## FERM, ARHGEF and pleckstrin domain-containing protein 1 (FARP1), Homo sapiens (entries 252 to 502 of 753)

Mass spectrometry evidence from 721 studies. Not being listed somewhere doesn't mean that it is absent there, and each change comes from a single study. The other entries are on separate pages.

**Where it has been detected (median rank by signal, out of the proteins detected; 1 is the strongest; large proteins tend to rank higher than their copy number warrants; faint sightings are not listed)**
- HFFF2 cells (Homo sapiens with Human betaherpesvirus 5)	rank 2800 of 6800 (1 study)
- cardiac fibroblasts	rank 2100 of 3900 (1 study)
- lung tumor	rank 2500 of 5700 (4 studies, 1200 to 4400)
- KURAMOCHI cells	rank 2400 of 5100 (1 study)
- KBM-7 cells	rank 2900 of 7500 (1 study)
- MNT-1 cells	rank 2600 of 5800 (2 studies, 2000 to 3200)
- gingival fibroblasts (Homo sapiens with Human alphaherpesvirus 1)	rank 2500 of 5200 (1 study)
- olfactory neuroepithelial cells	rank 1900 of 2900 (1 study)
- primary hepatocytes	rank 2500 of 5400 (2 studies, 2500 to 2600)
- RMG-1 cells	rank 1700 of 2500 (1 study)
- teratoma	rank 2000 of 3400 (1 study)
- iPSC-derived podocytes	rank 2000 of 3400 (1 study)
- cardiac microtissue	rank 2000 of 3300 (1 study)
- bladder cancer cell lines	rank 2400 of 4900 (1 study)
- pancreatic islets	rank 2400 of 4700 (3 studies, 1900 to 3000)
- frontal cortex	rank 2200 of 3900 (4 studies, 1100 to 2600)
- dorsolateral prefrontal cortex	rank 1900 of 2800 (1 study)
- Flp-In 293 cells	rank 3100 of 7700 (1 study)
- cytotrophoblast progenitor cells	rank 1900 of 2900 (1 study)
- RPTEC/TERT1 cells	rank 2000 of 3300 (2 studies, 1900 to 2200)
- myoblasts (Homo sapiens with Zika virus)	rank 2000 of 3300 (1 study)
- BT-474 cells	rank 2800 of 6100 (3 studies, 940 to 4200)
- SU.86.86 cells	rank 3200 of 7900 (1 study)
- myoblasts	rank 2100 of 3400 (1 study)
- colon mucosa	rank 2400 of 4600 (2 studies, 2200 to 2600)
- motor cortex	rank 2000 of 3000 (1 study)
- interventricular septum	rank 2600 of 5400 (1 study)
- MDA-MB-468 cells	rank 2700 of 5600 (5 studies, 1600 to 3400)
- cultured cancer cells	rank 3300 of 8300 (1 study)
- DLD-1 cells	rank 3400 of 8900 (3 studies, 3200 to 4500)
- KYSE-270 cells	rank 3300 of 8300 (1 study)
- cultured breast cell line	rank 3000 of 6900 (1 study)
- LX-2 cells	rank 3100 of 7300 (2 studies, 2100 to 4100)
- keratinocytes	rank 2200 of 3800 (1 study)
- SNU-423 cells	rank 3000 of 6600 (1 study)
- sensorimotor cortex	rank 2100 of 3200 (1 study)
- intestinal epithelial cell monolayers	rank 2700 of 5500 (1 study)
- left ventricle	rank 2900 of 6200 (3 studies, 2100 to 4300)
- LP-1 cells	rank 3300 of 8100 (1 study)
- esophagus	rank 2800 of 5800 (3 studies, 870 to 4100)
- SaOS-2 cells	rank 3100 of 7000 (1 study)
- OVCAR-8 cells	rank 2900 of 6300 (2 studies, 2600 to 3300)
- MCF10A cells	rank 3200 of 7200 (5 studies, 2200 to 4300)
- Hs 578T cells	rank 2800 of 5600 (2 studies, 2400 to 3200)
- colon	rank 2500 of 4400 (6 studies, 1500 to 2900)
- dermal microvascular endothelial cells	rank 3000 of 6500 (1 study)
- Purkinje cells	rank 2200 of 3400 (1 study)
- NBL-S cells	rank 2300 of 3900 (1 study)
- heart left ventricle	rank 3100 of 6800 (2 studies, 2600 to 3600)
- SW620 cells	rank 3100 of 6800 (3 studies, 3100 to 4100)
- iPSC-derived dopaminergic neurons	rank 3600 of 8800 (1 study)
- SK-MEL-239 cells	rank 2600 of 4700 (1 study)
- oral squamous cell carcinoma	rank 2600 of 4600 (1 study)
- A375 cells	rank 3100 of 6200 (8 studies, middle half 2500 to 3800)
- fibroblasts (Homo sapiens with human cytomegalovirus)	rank 3200 of 6600 (1 study)
- WM239A cells	rank 3300 of 7200 (1 study)
- HEK293 Flp-In cells	rank 3600 of 8400 (1 study)
- T-REx-293 cells	rank 3300 of 7100 (2 studies, 3100 to 3500)
- occipital cortex	rank 2400 of 3800 (1 study)
- cholangiocytes	rank 3400 of 7500 (1 study)
- DKFZ-BT40 cells	rank 3000 of 5600 (1 study)
- HAP1 cells	rank 3400 of 7100 (9 studies, middle half 2400 to 3500)
- luminal progenitor cells	rank 3000 of 5800 (1 study)
- right atrium	rank 2900 of 5200 (2 studies, 2600 to 3200)
- T24 cells	rank 3500 of 7700 (2 studies, 3400 to 3700)
- hTERT RPE-1 cells	rank 3600 of 7800 (2 studies, 2900 to 4300)
- bone marrow stromal stem cells	rank 2500 of 3700 (1 study)
- JHOC-5 cells	rank 3400 of 6900 (2 studies, 3300 to 3400)
- giant cell tumor of bone cells	rank 3400 of 7000 (1 study)
- U2OS cells	rank 3400 of 6700 (3 studies, 2600 to 5500)
- head and neck squamous cell carcinoma tumor	rank 4000 of 9200 (1 study)
- SW480 cells	rank 3600 of 7400 (6 studies, 3200 to 4100)
- LS1034 cells	rank 3700 of 7900 (1 study)
- IMR-90 cells	rank 3600 of 7500 (1 study)
- 22Rv1 cells	rank 3000 of 5200 (3 studies, 1800 to 3200)
- enteroids	rank 3300 of 6300 (1 study)
- neurons	rank 3200 of 5800 (1 study)
- induced pluripotent stem cells	rank 3700 of 7800 (12 studies, middle half 2500 to 4300)
- HT-1080 cells	rank 3900 of 8500 (2 studies, 3400 to 4400)
- myotubes	rank 2900 of 4800 (1 study)
- BT-20 cells	rank 3800 of 8100 (1 study)
- SK-N-BE(2) cells	rank 3400 of 6600 (2 studies, 3100 to 3800)
- bile duct	rank 2900 of 4600 (1 study)
- blood outgrowth endothelial cells	rank 3900 of 8300 (1 study)
- aortic valve	rank 2600 of 3800 (1 study)
- stem cell-derived cerebral organoids	rank 3200 of 5600 (1 study)
- bronchoalveolar lavage fluid	rank 2900 of 4600 (1 study)
- melanoma	rank 3700 of 7400 (2 studies, 3600 to 3800)
- patient-derived glioblastoma cells	rank 2800 of 4100 (1 study)
- skin	rank 3000 of 4700 (3 studies, 520 to 3000)
- endothelial colony forming cells	rank 4000 of 8300 (1 study)
- HLE-B3 cells	rank 3000 of 4600 (1 study)
- liver endothelial cells	rank 4000 of 8400 (1 study)
- DAOY cells	rank 3700 of 7000 (1 study)
- colon organoids	rank 3800 of 7500 (1 study)
- A375R cells	rank 3300 of 5600 (1 study)
- double-positive cells	rank 3400 of 5800 (1 study)
- HMC3 cells	rank 4000 of 8100 (2 studies, 3800 to 4200)
- HUVEC	rank 4200 of 8900 (2 studies, 3800 to 4600)
- Calu-3 cells (Homo sapiens with Severe acute respiratory syndrome coronavirus 2)	rank 3800 of 7400 (2 studies, 2900 to 4800)
- SKOV3-IP1 cells	rank 3600 of 6300 (1 study)
- MFM223 and MDA-MB-231 cells	rank 3800 of 6900 (1 study)
- microglia	rank 3800 of 7200 (1 study)
- Ishikawa cells	rank 3700 of 6800 (1 study)
- HEK293 cells	rank 3900 of 7200 (22 studies, middle half 3400 to 4500)
- ERα-CALUX cells	rank 3200 of 4700 (1 study)
- PNT1A cells	rank 3400 of 5300 (1 study)
- VL-17A cells	rank 3600 of 6100 (1 study)
- placenta barrier model	rank 3900 of 7000 (1 study)
- OVCAR-3 cells	rank 4300 of 8700 (2 studies, 4000 to 4700)
- EBC-1 cells	rank 3900 of 7100 (1 study)
- SK-N-BE(2) cells (Homo sapiens with Human alphaherpesvirus 3)	rank 3500 of 5600 (1 study)
- iPSC-derived macrophages	rank 3700 of 6100 (2 studies, 2100 to 5200)
- cardiac endothelial cells	rank 4300 of 8400 (1 study)
- A549-hACE2 cells	rank 3900 of 6700 (1 study)
- lung endothelial cells	rank 4400 of 8500 (1 study)
- SW1990 cells	rank 4000 of 7000 (1 study)
- A549 cells (Homo sapiens with Human adenovirus C serotype 5)	rank 3600 of 5600 (1 study)
- HEK293T cells	rank 4000 of 6700 (12 studies, middle half 3500 to 4200)
- HCT116 cells	rank 4300 of 7800 (9 studies, middle half 3200 to 4500)
- A549-hACE2 cells (Homo sapiens with Severe acute respiratory syndrome coronavirus 2)	rank 4000 of 6700 (1 study)
- T47D cells	rank 3700 of 5900 (3 studies, 2300 to 3800)
- Mast97 cells	rank 4500 of 8700 (1 study)
- kidney endothelial cells	rank 4500 of 8500 (1 study)
- LPS141 cells	rank 4500 of 8200 (1 study)
- Merkel cell carcinoma xenograft tumor (Homo sapiens with Mus musculus)	rank 5100 of 11000 (1 study)
- LNCaP cells	rank 3900 of 6300 (1 study)
- thoracic aorta	rank 4100 of 6800 (1 study)
- SUM159PT cells	rank 3700 of 5600 (1 study)
- A549 cells	rank 4500 of 8200 (6 studies, 2900 to 5400)
- MCF7 cells	rank 4300 of 7300 (8 studies, middle half 2500 to 5100)
- KM12 cells	rank 4100 of 6700 (1 study)
- A549 cells (Homo sapiens with Influenza A virus)	rank 4700 of 8800 (2 studies, 3700 to 5700)
- MDA-MB-231 cells	rank 4100 of 6600 (11 studies, middle half 3300 to 4900)
- JJN-3 cells	rank 4600 of 8400 (1 study)
- MD55A3 cells	rank 4400 of 7700 (1 study)
- aortic endothelial cells	rank 4700 of 8600 (1 study)
- KM12SM cells	rank 4100 of 6700 (1 study)
- HPAC cells	rank 4000 of 6100 (1 study)
- prostate cancer cells	rank 5000 of 9600 (1 study)
- KM12C cells	rank 4200 of 6800 (1 study)
- organotypic epidermis	rank 4200 of 6700 (1 study)
- myocardium	rank 4000 of 6000 (1 study)
- HUVEC-CS cells	rank 4000 of 5900 (1 study)
- KCNR cells	rank 4900 of 8700 (1 study)
- Panc-1 cells	rank 4100 of 5900 (3 studies, 3700 to 5100)
- brain endothelial cells	rank 4900 of 8500 (1 study)
- liver sinusoidal endothelial cells	rank 4500 of 6800 (1 study)
- MEG-01 cells	rank 4700 of 7400 (1 study)
- SK-MEL-147 cells	rank 4900 of 8000 (1 study)
- H441 cells	rank 4900 of 7700 (2 studies, 4200 to 5500)
- GP2d cells	rank 4600 of 6700 (1 study)
- gastric cancer cell lines	rank 4900 of 7500 (1 study)
- MM.1S cells	rank 5200 of 8300 (1 study)
- urothelial cells (Homo sapiens with BK polyomavirus)	rank 4900 of 7500 (1 study)
- SK-MEL-2 cells	rank 5200 of 8000 (1 study)
- RKO cells	rank 5000 of 7200 (2 studies, 4900 to 5000)
- PC-3 cells	rank 5600 of 9000 (1 study)
- SEM cells	rank 5400 of 8100 (1 study)
- SW1463 cells	rank 5600 of 8600 (1 study)
- NCI-H929 cells	rank 5700 of 8500 (1 study)
- MAST109 cells	rank 6000 of 8700 (1 study)
- LS180 cells	rank 6700 of 11000 (1 study)

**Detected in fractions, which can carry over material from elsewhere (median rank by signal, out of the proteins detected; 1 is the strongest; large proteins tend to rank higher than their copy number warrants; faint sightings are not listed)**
- MRC-5 cells, extracellular vesicles	rank 39 of 830 (1 study)
- HIPEC cells, extracellular vesicles	rank 90 of 2200 (1 study)
- trophectoderm stem cells, extracellular vesicles	rank 92 of 2300 (1 study)
- T24 cells, extracellular matrix	rank 67 of 880 (1 study)
- iPSC-derived motor neurons, synaptosomes	rank 160 of 3300 (1 study)
- placental mesenchymal stromal cells, extracellular vesicles	rank 86 of 880 (1 study)
- NB-EBC1 cells, plasma membrane	rank 230 of 5000 (1 study)
- HIPEC cells, extracellular vesicles (Homo sapiens with Human betaherpesvirus 5)	rank 160 of 2300 (1 study)
- NGP cells, plasma membrane	rank 300 of 5500 (1 study)
- foreskin fibroblasts, nucleus	rank 290 of 4500 (1 study)
- NBL-S cells, plasma membrane	rank 320 of 4800 (1 study)
- NLF cells, plasma membrane	rank 310 of 4300 (1 study)
- angular gyrus, sarkosyl-insoluble fraction	rank 440 of 7500 (1 study)
- cardiac progenitor cells, extracellular vesicles	rank 190 of 1300 (1 study)
- iPSC-derived astrocytes, extracellular vesicles	rank 320 of 3600 (1 study)
- iPSC-derived astrocytes, culture medium	rank 300 of 3100 (1 study)
- metastatic melanoma tissue, extracellular vesicles	rank 420 of 6000 (1 study)
- SH-SY5Y cells, plasma membrane	rank 370 of 4600 (1 study)
- dermal fibroblasts, extracellular matrix	rank 200 of 1400 (1 study)
- glioma cells, extracellular vesicles	rank 190 of 980 (1 study)
- virions (Human betaherpesvirus 5 with Homo sapiens)	rank 320 of 2800 (1 study)
- A549 cells, early endosomes (Homo sapiens with Influenza A virus)	rank 530 of 7400 (1 study)
- Kelly cells, plasma membrane	rank 380 of 3400 (1 study)
- spinal cord, synaptoneurosomes	rank 540 of 5500 (1 study)
- iPSC-derived cardiac fibroblast matrix, decellularized extracellular matrix	rank 570 of 5700 (1 study)
- HEK293T cells, extracellular vesicles	rank 490 of 4200 (1 study)
- SK-N-BE(2)-C cells, plasma membrane	rank 560 of 4900 (1 study)
- iPSC-derived astrocytes, extracellular vesicles (Homo sapiens with JC polyomavirus)	rank 500 of 3600 (1 study)
- MIHA cells, extracellular vesicles	rank 360 of 1800 (1 study)
- cerebral cortex, microvessels	rank 680 of 6100 (1 study)
- SH-SY5Y cells, mitochondria	rank 480 of 3000 (1 study)
- A549 cells, late endosomes (Homo sapiens with Influenza A virus)	rank 760 of 7200 (1 study)
- LAPC-4 cells, extracellular vesicles	rank 670 of 5600 (1 study)
- ARPE-19 cells, extracellular vesicles	rank 380 of 1700 (1 study)
- neuroblastoma xenograft, plasma membrane	rank 600 of 4300 (1 study)
- cerebral cortex, synaptoneurosomes	rank 690 of 5400 (1 study)
- IMR-5 cells, plasma membrane	rank 630 of 4500 (1 study)
- COLO 205 cells, extracellular vesicles	rank 500 of 2100 (1 study)
- frontal cortex, sarkosyl-insoluble fraction	rank 520 of 2100 (1 study)
- cerebral cortex, sarkosyl-insoluble fraction	rank 500 of 1800 (1 study)
- fibroblasts, organelles (Homo sapiens with Murine respirovirus)	rank 960 of 6700 (1 study)
- fibroblasts, organelles	rank 970 of 6700 (1 study)
- SW480 cells, extracellular vesicles	rank 540 of 2000 (1 study)
- MDA-MB-231 cells, extracellular vesicles	rank 540 of 1900 (1 study)
- Ewing sarcoma xenograft tumors, plasma membrane (Homo sapiens with Mus musculus)	rank 520 of 1800 (1 study)
- kidney organoids, cellular fraction	rank 800 of 4100 (1 study)
- angular gyrus, Sarkosyl-soluble fraction	rank 830 of 4000 (1 study)
- PANC-1 cells, extracellular vesicles	rank 680 of 2500 (1 study)
- ARPE-19 cells, early endosomes	rank 680 of 2600 (1 study)
- kidney organoids, extracellular matrix	rank 820 of 3500 (1 study)
- Huh7 cells, nucleus	rank 910 of 4200 (1 study)
- iPSC-derived cortical neurons, insoluble fraction	rank 830 of 3200 (1 study)
- Caco-2 cells, membranes	rank 770 of 2600 (1 study)
- fibroblasts, nucleus	rank 1400 of 6600 (1 study)
- fibroblasts, nucleus (Homo sapiens with Murine respirovirus)	rank 1400 of 6600 (1 study)
- glioblastoma cells, mitochondria-associated membranes	rank 1500 of 7500 (1 study)
- HEK293 cells, mitochondria	rank 1300 of 5200 (2 studies, 680 to 1900)
- IMR-90 cells, insoluble fraction	rank 1800 of 7300 (1 study)
- engineered vascular tissue, ECM-enriched extract (guanidine)	rank 2300 of 7800 (1 study)

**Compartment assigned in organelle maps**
- plasma membrane	MRC-5 cells, HFFF2 cells, fibroblasts, U2OS cells, HCC827 cells, NCI-H322 cells, U251 cells, HEK293 cells, iNeurons, A549 cells

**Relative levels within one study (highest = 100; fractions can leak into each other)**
- biliary tract cancer cell lines 100, kidney cancer cell lines 69, endometrium cancer cell lines 58, liver cancer cell lines 57, down to haematopoietic and lymphoid cancer cell lines 12
- fractions of HEK293 cells: plasma membrane 100, crude membranes 14, whole 3, cytosol 2
- HCC1419 cells 100, CAL-51 cells 76, MDA-MB-157 cells 65, HCC1143 cells 61, down to BT-20 cells 33
- HCC1599 cells 100, SUM185PE cells 72, BT-549 cells 59, HCC1937 cells 47, down to MDA-MB-453 cells 30
- hepatocytes 100, hepatic stellate cells 31, Kupffer cells 10, liver sinusoidal endothelial cells 5
- foreskin fibroblasts 100, embryoid bodies 44, induced pluripotent stem cells 42
- HT-29 cells 100, induced pluripotent stem cells 99, RKO cells 41
- foreskin fibroblasts 100, embryoid bodies 70, embryonic stem cells 57
- foreskin fibroblasts 100, embryoid bodies 90, embryonic stem cells 51
- COG-LL-355h cells 100, HAL-01 cells 94, TMD5 cells 77, MHH-CALL-2 cells 72, down to NALM-6 cells 8
- MHH-CALL-2 cells 100, LC4-1 cells 76, 697 cells 74, P30-OHKUBO cells 73, down to CCRF-CEM cells 13
- TT cells 100, SU.86.86 cells 51, KYSE-270 cells 46, COR-L24 cells 6
- foreskin fibroblasts 100
- Caco-2 cells membranes 100, SK-BR-3 cells membranes 24, PNT2 cells membranes 23
- iPSC-derived endothelial cells 100, induced pluripotent stem cells 51, HUVEC 25
- fractions of trophectoderm stem cells: extracellular vesicles 100, nanovesicles 2, whole 1
- stromal vascular fraction 100, white adipose tissue 53, adipocytes 34
- RPE1 cells 100, HCT116 cells 72, HEK293T cells 60, U2OS cells 38
- HepG2 cells 100, Hep3B cells 57, HuH-6 cells 42, SNU-387 cells 28, down to HuH-1 cells 1
- HepG2 cells 100, LNCaP cells 10, HEK293 cells 7, U2OS cells 3, down to K562 cells 1
- HepG2 cells 100, Hep3B cells 57, Huh-6 cells 42, SNU-387 cells 27, down to HuH-1 cells 1
- GIN8 cells membranes 100, astrocytes membranes 96, GIN31 cells membranes 76, GIN28 cells membranes 36
- OVSAHO cells 100, SK-OV-3 cells 71, IGROV1 cells 67, KURAMOCHI cells 54, down to NIH:OVCAR-3 cells 16
- fractions of DiFi cells: extracellular vesicles 100, heavy extracellular vesicles 8
- fractions of MDA-MB-231 cells: small extracellular vesicles 100, motile vesicles 91, large extracellular vesicles 90, blebbisomes 46

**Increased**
- human A549 lung adenocarcinoma cells | dexamethasone (1 µM, 48 h) vs untreated | 2.1x (n=4)
- human ASC/TERT1 adipose-derived mesenchymal stem cells carrying an empty vector | osteogenic induction for 14 days vs growth medium (day 0), mock control cells | 2.6x (n=3)
- human ASC/TERT1 adipose-derived mesenchymal stem cells carrying a control shRNA vector | osteogenic induction for 14 days vs growth medium (day 0), control shRNA cells | 2.1x (n=3)